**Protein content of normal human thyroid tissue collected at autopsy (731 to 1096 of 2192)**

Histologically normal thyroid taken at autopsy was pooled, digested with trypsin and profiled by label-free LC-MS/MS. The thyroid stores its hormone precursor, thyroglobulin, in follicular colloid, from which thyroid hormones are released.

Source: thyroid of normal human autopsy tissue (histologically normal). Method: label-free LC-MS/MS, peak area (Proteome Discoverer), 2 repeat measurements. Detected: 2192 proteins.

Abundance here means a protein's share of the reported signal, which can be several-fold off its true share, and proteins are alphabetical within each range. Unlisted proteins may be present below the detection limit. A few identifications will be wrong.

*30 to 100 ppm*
AARS1 (Alanine--tRNA ligase, cytoplasmic); ABAT (4-aminobutyrate aminotransferase, mitochondrial); ACAA1 (3-ketoacyl-CoA thiolase, peroxisomal); ACAD9 (Complex I assembly factor ACAD9, mitochondrial); ACADSB (Short/branched chain specific acyl-CoA dehydrogenase, mitochondrial); ACOT1 (Acyl-coenzyme A thioesterase 1); ACOT9 (Acyl-coenzyme A thioesterase 9, mitochondrial); ACSL1 (Long-chain-fatty-acid--CoA ligase 1); ACTR1A (Alpha-centractin); ACTR2 (Actin-related protein 2).
ADD1 (Alpha-adducin); AGRN (Agrin); AHCYL2 (Adenosylhomocysteinase 3); AIMP1 (Aminoacyl tRNA synthase complex-interacting multifunctional protein 1); AIMP2 (Aminoacyl tRNA synthase complex-interacting multifunctional protein 2); ANK1 (Ankyrin-1); ANP32A (Acidic leucine-rich nuclear phosphoprotein 32 family member A); AP2A2 (AP-2 complex subunit alpha-2); APOO (MICOS complex subunit MIC26); APRT (Adenine phosphoribosyltransferase).
ARL6IP1 (ADP-ribosylation factor-like protein 6-interacting protein 1); ARPC3 (Actin-related protein 2/3 complex subunit 3); ARPC5 (Actin-related protein 2/3 complex subunit 5); ASAH1 (Acid ceramidase); ASPH (Aspartyl/asparaginyl beta-hydroxylase); ATIC (Bifunctional purine biosynthesis protein ATIC); ATP6AP1 (V-type proton ATPase subunit S1); ATP6V1A (V-type proton ATPase catalytic subunit A); ATP6V1B2 (V-type proton ATPase subunit B, brain isoform); AUH (Methylglutaconyl-CoA hydratase, mitochondrial).
BCAT2 (Branched-chain-amino-acid aminotransferase, mitochondrial); BLVRA (Biliverdin reductase A); BLVRB (Flavin reductase (NADPH)); C1QBP (Complement component 1 Q subcomponent-binding protein, mitochondrial); C5 (Complement C5); CA4 (Carbonic anhydrase 4); CACNA2D1 (Voltage-dependent calcium channel subunit alpha-2/delta-1); CALD1 (Caldesmon); CAND1 (Cullin-associated NEDD8-dissociated protein 1); CAPZB (F-actin-capping protein subunit beta).
CAV3 (Caveolin-3); CBR4 (3-oxoacyl-[acyl-carrier-protein] reductase); CCT4 (T-complex protein 1 subunit delta); CCT6A (T-complex protein 1 subunit zeta); CCT7 (T-complex protein 1 subunit eta); CD44 (CD44 antigen); CDH1 (Cadherin-1); CEP85L (Centrosomal protein of 85 kDa-like); CFHR1 (Complement factor H-related protein 1); CFHR2 (Complement factor H-related protein 2).
CLIC2 (Chloride intracellular channel protein 2); CLIC6 (Chloride intracellular channel protein 6); CLTB (Clathrin light chain B); CLYBL (Citramalyl-CoA lyase, mitochondrial); COL14A1 (Collagen alpha-1(XIV) chain); COL3A1 (Collagen alpha-1(III) chain); COL4A1 (Collagen alpha-1(IV) chain); COL4A3 (Collagen alpha-3(IV) chain); COPB1 (Coatomer subunit beta); COPG1 (Coatomer subunit gamma-1).
COPZ1 (Coatomer subunit zeta-1); CORO1A (Coronin-1A); COX6C (Cytochrome c oxidase subunit 6C); CPNE2 (Copine-2); CPNE3 (Copine-3); CPNE4 (Copine-4); CPNE5 (Copine-5); CPNE6 (Copine-6); CPNE7 (Copine-7); CPNE8 (Copine-8).
CPNE9 (Copine-9); CSNK2A1 (Casein kinase II subunit alpha); CTNNB1 (Catenin beta-1); CTNND1 (Catenin delta-1); CTSZ (Cathepsin Z); DARS1 (Aspartate--tRNA ligase, cytoplasmic); DDAH2 (Putative hydrolase DDAH2); DDOST (Dolichyl-diphosphooligosaccharide--protein glycosyltransferase 48 kDa subunit); DDT (D-dopachrome decarboxylase); DDX17 (Probable ATP-dependent RNA helicase DDX17).
DDX39A (ATP-dependent RNA helicase DDX39A); DDX5 (Probable ATP-dependent RNA helicase DDX5); DHRS4 (Dehydrogenase/reductase SDR family member 4); DHX15 (ATP-dependent RNA helicase DHX15); DLD (Dihydrolipoyl dehydrogenase, mitochondrial); DNASE2 (Deoxyribonuclease-2-alpha); DPM1 (Dolichol-phosphate mannosyltransferase subunit 1); DPYS (Dihydropyrimidinase); DYNC1H1 (Cytoplasmic dynein 1 heavy chain 1); EEF1B2 (Elongation factor 1-beta).
EEF1D (Elongation factor 1-delta); EHD1 (EH domain-containing protein 1); EIF3A (Eukaryotic translation initiation factor 3 subunit A); EIF3B (Eukaryotic translation initiation factor 3 subunit B); EIF3G (Eukaryotic translation initiation factor 3 subunit G); EIF3K (Eukaryotic translation initiation factor 3 subunit K); EIF4A3 (Eukaryotic initiation factor 4A-III); ELAVL1 (ELAV-like protein 1); ELOB (Elongin-B); EML2 (Echinoderm microtubule-associated protein-like 2).
EPRS1 (Bifunctional glutamate/proline--tRNA ligase); ERGIC1 (Endoplasmic reticulum-Golgi intermediate compartment protein 1); ERLIN2 (Erlin-2); ERP44 (Endoplasmic reticulum resident protein 44); ESYT1 (Extended synaptotagmin-1); ETHE1 (Persulfide dioxygenase ETHE1, mitochondrial); FARSB (Phenylalanine--tRNA ligase beta subunit); FBP1 (Fructose-1,6-bisphosphatase 1); FHIT (Bis(5'-adenosyl)-triphosphatase); FIS1 (Mitochondrial fission 1 protein).
FN1 (Fibronectin); FSCN1 (Fascin); G6PD (Glucose-6-phosphate 1-dehydrogenase); GAA (Lysosomal alpha-glucosidase); GALM (Galactose mutarotase); GARS1 (Glycine--tRNA ligase); GGCT (Gamma-glutamylcyclotransferase); GGT5 (Glutathione hydrolase 5 proenzyme); GLO1 (Lactoylglutathione lyase); GLOD4 (Glyoxalase domain-containing protein 4).
GLS (Glutaminase kidney isoform, mitochondrial); GNPDA2 (Glucosamine-6-phosphate deaminase 2); GPX4 (Phospholipid hydroperoxide glutathione peroxidase GPX4); GRB2 (Growth factor receptor-bound protein 2); GSR (Glutathione reductase, mitochondrial); GSTM2 (Glutathione S-transferase Mu 2); H1-10 (Histone H1.10); HACD3 (Very-long-chain (3R)-3-hydroxyacyl-CoA dehydratase 3); HDHD2 (Haloacid dehalogenase-like hydrolase domain-containing protein 2); HEBP1 (Heme-binding protein 1).
HEXB (Beta-hexosaminidase subunit beta); HINT1 (Adenosine 5'-monophosphoramidase HINT1); HK2 (Hexokinase-2); HKDC1 (Hexokinase HKDC1); HLA-B (HLA class I histocompatibility antigen, B alpha chain); HLA-E (HLA class I histocompatibility antigen, alpha chain E); HMGA1 (High mobility group protein HMG-I/HMG-Y); HNRNPA3 (Heterogeneous nuclear ribonucleoprotein A3); HNRNPH3 (Heterogeneous nuclear ribonucleoprotein H3); HNRNPUL2 (Heterogeneous nuclear ribonucleoprotein U-like protein 2).
HRG (Histidine-rich glycoprotein); HSPA4 (Heat shock 70 kDa protein 4); HSPG2 (Basement membrane-specific heparan sulfate proteoglycan core protein); IDH1 (Isocitrate dehydrogenase [NADP] cytoplasmic); IGKV2-24 (Immunoglobulin kappa variable 2-24); IGKV3D-20 (Immunoglobulin kappa variable 3D-20); IGLV1-47 (Immunoglobulin lambda variable 1-47); IGLV3-21 (Immunoglobulin lambda variable 3-21); IGLV3-25 (Immunoglobulin lambda variable 3-25); ILF3 (Interleukin enhancer-binding factor 3).
IQGAP2 (Ras GTPase-activating-like protein IQGAP2); ITIH1 (Inter-alpha-trypsin inhibitor heavy chain H1); ITPA (Inosine triphosphate pyrophosphatase); JCHAIN (Immunoglobulin J chain); KCTD16 (BTB/POZ domain-containing protein KCTD16); KHSRP (Far upstream element-binding protein 2); KIT (Mast/stem cell growth factor receptor Kit); KPNB1 (Importin subunit beta-1); LAMB1 (Laminin subunit beta-1); LAMC1 (Laminin subunit gamma-1).
LAP3 (Cytosol aminopeptidase); LGALS3 (Galectin-3); LRP2 (Low-density lipoprotein receptor-related protein 2); LSM3 (U6 snRNA-associated Sm-like protein LSm3); LTA4H (Leukotriene A-4 hydrolase); LYZ (Lysozyme C); M6PR (Cation-dependent mannose-6-phosphate receptor); MACROD1 (ADP-ribose glycohydrolase MACROD1); MACROH2A2 (Core histone macro-H2A.2); MAPK1 (Mitogen-activated protein kinase 1).
MAPK3 (Mitogen-activated protein kinase 3); MAT2A (S-adenosylmethionine synthase isoform type-2); MATR3 (Matrin-3); MCCC1 (Methylcrotonoyl-CoA carboxylase subunit alpha, mitochondrial); MICOS13 (MICOS complex subunit MIC13); MLEC (Malectin); MMAB (Corrinoid adenosyltransferase MMAB); MOGS (Mannosyl-oligosaccharide glucosidase); MPC2 (Mitochondrial pyruvate carrier 2); MTAP (S-methyl-5'-thioadenosine phosphorylase).
MTARC2 (Mitochondrial amidoxime reducing component 2); NAP1L1 (Nucleosome assembly protein 1-like 1); NAPA (Alpha-soluble NSF attachment protein); NDUFA9 (NADH dehydrogenase [ubiquinone] 1 alpha subcomplex subunit 9, mitochondrial); NDUFB4 (NADH dehydrogenase [ubiquinone] 1 beta subcomplex subunit 4); NDUFS2 (NADH dehydrogenase [ubiquinone] iron-sulfur protein 2, mitochondrial); NDUFV2 (NADH dehydrogenase [ubiquinone] flavoprotein 2, mitochondrial); NEDD1 (Protein NEDD1); NEDD8 (Ubiquitin-like protein NEDD8); NIBAN1 (Protein Niban 1).
NIT2 (Omega-amidase NIT2); NLN (Neurolysin, mitochondrial); NME3 (Nucleoside diphosphate kinase 3); NONO (Non-POU domain-containing octamer-binding protein); NPEPPS (Puromycin-sensitive aminopeptidase); NQO1 (NAD(P)H dehydrogenase [quinone] 1); NUCB1 (Nucleobindin-1); NUDT21 (Cleavage and polyadenylation specificity factor subunit 5); OLA1 (Obg-like ATPase 1); PA2G4 (Proliferation-associated protein 2G4).
PABPC1 (Polyadenylate-binding protein 1); PABPC4 (Polyadenylate-binding protein 4); PAICS (Bifunctional phosphoribosylaminoimidazole carboxylase/phosphoribosylaminoimidazole succinocarboxamide synthetase); PARVA (Alpha-parvin); PCBP4 (Poly(rC)-binding protein 4); PCCA (Propionyl-CoA carboxylase alpha chain, mitochondrial); PDCD6 (Programmed cell death protein 6); PDCD6IP (Programmed cell death 6-interacting protein); PDGFRA (Platelet-derived growth factor receptor alpha); PDGFRB (Platelet-derived growth factor receptor beta).
PDHX (Pyruvate dehydrogenase protein X component, mitochondrial); PDLIM1 (PDZ and LIM domain protein 1); PFKL (ATP-dependent 6-phosphofructokinase, liver type); PFKM (ATP-dependent 6-phosphofructokinase, muscle type); PGLYRP2 (N-acetylmuramoyl-L-alanine amidase); PGM1 (Phosphoglucomutase-1); PICALM (Phosphatidylinositol-binding clathrin assembly protein); PLEC (Plectin); PNPO (Pyridoxine-5'-phosphate oxidase); PON1 (Serum paraoxonase/arylesterase 1).
POR (NADPH--cytochrome P450 reductase); POTEB3 (POTE ankyrin domain family member B3); PPIC (Peptidyl-prolyl cis-trans isomerase C); PPIF (Peptidyl-prolyl cis-trans isomerase F, mitochondrial); PPL (Periplakin); PPP1CA (Serine/threonine-protein phosphatase PP1-alpha catalytic subunit); PPP1CB (Serine/threonine-protein phosphatase PP1-beta catalytic subunit); PPP1CC (Serine/threonine-protein phosphatase PP1-gamma catalytic subunit); PPP2CA (Serine/threonine-protein phosphatase 2A catalytic subunit alpha isoform); PPP2CB (Serine/threonine-protein phosphatase 2A catalytic subunit beta isoform).
PPT1 (Palmitoyl-protein thioesterase 1); PRAF2 (PRA1 family protein 2); PRKAR1A (cAMP-dependent protein kinase type I-alpha regulatory subunit); PRKCSH (Glucosidase 2 subunit beta); PSMA4 (Proteasome subunit alpha type-4); PSMA5 (Proteasome subunit alpha type-5); PSMA6 (Proteasome subunit alpha type-6); PSMB10 (Proteasome subunit beta type-10); PSMB2 (Proteasome subunit beta type-2); PSMB4 (Proteasome subunit beta type-4).
PSMB6 (Proteasome subunit beta type-6); PSMB8 (Proteasome subunit beta type-8); PSME1 (Proteasome activator complex subunit 1); PTBP1 (Polypyrimidine tract-binding protein 1); PTGES2 (Prostaglandin E synthase 2); PTGR1 (Prostaglandin reductase 1); PTMS (Parathymosin); PUF60 (Poly(U)-binding-splicing factor PUF60); QDPR (Dihydropteridine reductase); RAB12 (Ras-related protein Rab-12).
RAB13 (Ras-related protein Rab-13); RAB14 (Ras-related protein Rab-14); RAB33B (Ras-related protein Rab-33B); RAB39B (Ras-related protein Rab-39B); RAB3B (Ras-related protein Rab-3B); RAB3C (Ras-related protein Rab-3C); RAB3D (Ras-related protein Rab-3D); RAB4A (Ras-related protein Rab-4A); RAB4B (Ras-related protein Rab-4B); RAB5A (Ras-related protein Rab-5A).
RAB5B (Ras-related protein Rab-5B); RAB6A (Ras-related protein Rab-6A); RAB6B (Ras-related protein Rab-6B); RAB8A (Ras-related protein Rab-8A); RBP4 (Retinol-binding protein 4); RHOB (Rho-related GTP-binding protein RhoB); RPA2 (Replication protein A 32 kDa subunit); RPE (Ribulose-phosphate 3-epimerase); RPL10A (Large ribosomal subunit protein uL1); RPL18A (Large ribosomal subunit protein eL20).
RPL21 (Large ribosomal subunit protein eL21); RPL23A (Large ribosomal subunit protein uL23); RPL28 (Large ribosomal subunit protein eL28); RPL3 (Large ribosomal subunit protein uL3); RPL32 (Large ribosomal subunit protein eL32); RPL34 (Large ribosomal subunit protein eL34); RPL35 (Large ribosomal subunit protein uL29); RPL37A (Large ribosomal subunit protein eL43); RPL8 (Large ribosomal subunit protein uL2); RPL9 (Large ribosomal subunit protein uL6).
RPS17 (Small ribosomal subunit protein eS17); RPS27 (Small ribosomal subunit protein eS27); RPS27L (Ribosomal protein eS27-like); RPS4X (Small ribosomal subunit protein eS4, X isoform); RPS4Y1 (Small ribosomal subunit protein eS4, Y isoform 1); RRAS (Ras-related protein R-Ras); RRAS2 (Ras-related protein R-Ras2); RRBP1 (Ribosome-binding protein 1); RTCB (RNA-splicing ligase RtcB homolog); RUVBL2 (RuvB-like 2).
S100A1 (Protein S100-A1); SAA1 (Serum amyloid A-1 protein); SAMHD1 (Deoxynucleoside triphosphate triphosphohydrolase SAMHD1); SAMM50 (Sorting and assembly machinery component 50 homolog); SARS2 (Serine--tRNA ligase, mitochondrial); SCP2 (Sterol carrier protein 2); SEC22B (Vesicle-trafficking protein SEC22b); SEC23B (Protein transport protein Sec23B); SEC31A (Protein transport protein Sec31A); SEC61A2 (Protein transport protein Sec61 subunit alpha isoform 2).
SEPTIN11 (Septin-11); SEPTIN6 (Septin-6); SEPTIN8 (Septin-8); SERBP1 (SERPINE1 mRNA-binding protein 1); SERPINA4 (Kallistatin); SERPINC1 (Antithrombin-III); SERPINF1 (Pigment epithelium-derived factor); SET (Protein SET); SIAE (Sialate O-acetylesterase); SLC25A24 (Mitochondrial adenyl nucleotide antiporter SLC25A24).
SLC3A2 (Amino acid transporter heavy chain SLC3A2); SNAP91 (Clathrin coat assembly protein AP180); SOD2 (Superoxide dismutase [Mn], mitochondrial); SORBS2 (Sorbin and SH3 domain-containing protein 2); SORBS3 (Vinexin); SPATA20 (Spermatogenesis-associated protein 20); SPTB (Spectrin beta chain, erythrocytic); SRI (Sorcin); SRSF3 (Serine/arginine-rich splicing factor 3); SSB (Lupus La protein).
SSR4 (Translocon-associated protein subunit delta); STOML2 (Stomatin-like protein 2, mitochondrial); STOML3 (Stomatin-like protein 3); SUB1 (Activated RNA polymerase II transcriptional coactivator p15); SYPL1 (Synaptophysin-like protein 1); TCP1 (T-complex protein 1 subunit alpha); TECR (Very-long-chain enoyl-CoA reductase); TFB1M (Dimethyladenosine transferase 1, mitochondrial); TGFBI (Transforming growth factor-beta-induced protein ig-h3); TIMM8A (Mitochondrial import inner membrane translocase subunit Tim8 A).
TIMM9 (Mitochondrial import inner membrane translocase subunit Tim9); TKFC (Triokinase/FMN cyclase); TLN2 (Talin-2); TMED7 (Transmembrane emp24 domain-containing protein 7); TMED9 (Transmembrane emp24 domain-containing protein 9); TMEM109 (Voltage-gated monoatomic cation channel TMEM109); TMEM245 (Transmembrane protein 245); TMEM33 (Transmembrane protein 33); TMEM43 (Transmembrane protein 43); TMX1 (Thioredoxin-related transmembrane protein 1).
TNNT1 (Troponin T, slow skeletal muscle); TOR1AIP1 (Torsin-1A-interacting protein 1); TPD52 (Tumor protein D52); TPD52L2 (Tumor protein D54); TSPAN1 (Tetraspanin-1); TST (Thiosulfate sulfurtransferase); TSTD1 (Thiosulfate:glutathione sulfurtransferase); TTR (Transthyretin); TUBB1 (Tubulin beta-1 chain); TUBB8 (Tubulin beta-8 chain).
TXNDC17 (Thioredoxin domain-containing protein 17); TXNL1 (Thioredoxin-like protein 1); TXNRD2 (Thioredoxin reductase 2, mitochondrial); UBE2L3 (Ubiquitin-conjugating enzyme E2 L3); UBE2L5 (Ubiquitin-conjugating enzyme E2 L5); UBE2M (NEDD8-conjugating enzyme Ubc12); UBE2V1 (Ubiquitin-conjugating enzyme E2 variant 1); UBE2V2 (Ubiquitin-conjugating enzyme E2 variant 2); UGGT1 (UDP-glucose:glycoprotein glucosyltransferase 1); UPF1 (Regulator of nonsense transcripts 1).
UQCRFS1 (Cytochrome b-c1 complex subunit Rieske, mitochondrial); UQCRFS1P1 (Putative cytochrome b-c1 complex subunit Rieske-like protein 1); VCL (Vinculin); VPS26A (Vacuolar protein sorting-associated protein 26A); VPS35 (Vacuolar protein sorting-associated protein 35); WFDC2 (WAP four-disulfide core domain protein 2).